Arabidopsis thaliana PER21, Peroxidase 21

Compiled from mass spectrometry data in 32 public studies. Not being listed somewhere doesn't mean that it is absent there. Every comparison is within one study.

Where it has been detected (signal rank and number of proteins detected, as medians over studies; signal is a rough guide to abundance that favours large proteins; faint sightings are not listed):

root	no. 870 of 5700 (6 studies, 480 to 2300)
seedling	no. 1200 of 4900 (11 studies, middle half 510 to 1800)
cultured cells	no. 1200 of 3500 (1 study)
shoot	no. 2000 of 6100 (2 studies, 1500 to 2400)
cell suspension culture	no. 2100 of 4800 (1 study)
whole plant	no. 2200 of 4800 (4 studies, 2100 to 3700)
leaf	no. 2400 of 3700 (1 study)

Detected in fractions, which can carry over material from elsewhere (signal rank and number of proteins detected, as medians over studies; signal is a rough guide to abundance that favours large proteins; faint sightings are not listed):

hypocotyl, cytosol	no. 150 of 2900 (1 study)
root, plasma membrane	no. 270 of 4800 (1 study)
leaf apoplast, apoplastic fluid (Arabidopsis thaliana with Albugo candida)	no. 290 of 2000 (1 study)
leaf apoplast, apoplastic fluid (Arabidopsis thaliana with Albugo laibachii)	no. 530 of 2000 (1 study)

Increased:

Arabidopsis thaliana suspension cell cultures; phosphate vs phosphite: 2.3x (n=4)
leaves of Arabidopsis thaliana plants; hypk-1 mutant vs wild type: 2.8x (n=3)
leaves of Arabidopsis thaliana; amiNAA10 knockdown vs wild type: 1.8x (n=3)
apoplastic fluid from leaves of Arabidopsis thaliana; Albugo candida Nc2 infection (10 days) vs uninfected: 4.8x (n=3)
roots of 11-day-old Arabidopsis thaliana seedlings; 10 mM KNO3 vs 1 mM KNO3, in Col-0 wild type: 2x (n=4)
roots of 11-day-old Arabidopsis thaliana seedlings; 10 mM KNO3 vs 1 mM KNO3, in anac mutant: 1.9x (n=3)
Arabidopsis thaliana Col-0 plants; carbon starvation vs control with carbon: 4.2x (n=4)
Arabidopsis thaliana plants; carbon starvation vs control with carbon, in atg5 knockout: 1.8x (n=4)
Arabidopsis thaliana plants; carbon starvation vs control with carbon, in atg7 knockout: 1.6x (n=4)
Arabidopsis thaliana plants; carbon starvation vs control with carbon, in atg8 nine-gene mutant: 2.4x (n=4)

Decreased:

Arabidopsis thaliana suspension cell cultures; phosphite vs phosphate-starved: 2.1x (n=4)
apoplastic cell wall-associated proteins extracted with CaCl2 from rosettes of Arabidopsis thaliana accession Col-0; cold acclimation vs non-acclimated: 1.6x (n=4)
rof1 rof2 double mutant Arabidopsis thaliana seedlings vs wild-type Arabidopsis thaliana seedlings; rof1 rof2 double mutant vs wild type, both at 22 °C: 2.3x (n=3)
Arabidopsis thaliana Col-0 plants; nitrogen starvation vs control with nitrogen: 4.8x (n=4)
Arabidopsis thaliana plants; nitrogen starvation vs control with nitrogen, in atg5 knockout: 7.8x (n=4)
Arabidopsis thaliana plants; nitrogen starvation vs control with nitrogen, in atg7 knockout: 15x (n=4)
Arabidopsis thaliana plants; nitrogen starvation vs control with nitrogen, in atg8 nine-gene mutant: 9.1x (n=4)

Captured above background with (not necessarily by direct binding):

click-enriched newly synthesized proteins from Arabidopsis thaliana seedlings; AHA-labelled click enrichment vs no-AHA control: 3.5x (n=4)
streptavidin pull-downs from 7-day-old Arabidopsis thaliana seedlings expressing TurboID-Venus-ROP6 vs streptavidin pull-downs from 7-day-old Arabidopsis thaliana seedlings expressing TurboID-YFP; TurboID-ROP6 pull-down vs TurboID-YFP alone, both mock-treated: quantified only in ROP6 mock (n=3)